# OPG126 – Viral late gene transcription factor 2, Vaccinia virus

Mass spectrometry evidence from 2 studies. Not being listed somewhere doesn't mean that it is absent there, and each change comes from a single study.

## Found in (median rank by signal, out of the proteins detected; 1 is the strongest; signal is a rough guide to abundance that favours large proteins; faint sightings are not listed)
HFFF-TERT fibroblasts (Homo sapiens with Vaccinia virus) — no. 330 of 7200 (1 study)

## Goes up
human HFFF-TERT fibroblasts; vaccinia virus 6 h vs 18 h mock: 7.8× (n=3)
human HFFF-TERT fibroblasts; vaccinia virus 8 h vs 18 h mock: 16× (n=3)
human HFFF-TERT fibroblasts; vaccinia virus 12 h vs 18 h mock: 24× (n=3)
human HFFF-TERT fibroblasts; vaccinia virus 18 h vs 18 h mock: 30× (n=3)
human HFFF-TERT fibroblasts; vaccinia virus vs mock, both with AraC for 6 h: 1.7× (n=3)
human PANC-1 pancreatic carcinoma cells; vvDD-IL15 vaccinia virus infection vs mock: 5.4× (n=4)
human PANC-1 pancreatic carcinoma cells; vvDD-IL2 vaccinia virus infection vs mock: 4.3× (n=4)

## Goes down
human HFFF-TERT fibroblasts; MG132 (from 2 h after infection) vs no MG132, in vaccinia virus infection at 12 h: 2.7× (n=3)

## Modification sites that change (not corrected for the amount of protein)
S6 phosphorylation (P07610): human PANC-1 pancreatic carcinoma cells; vvDD-IL2 vaccinia virus infection vs mock: 3.5× higher (n=4)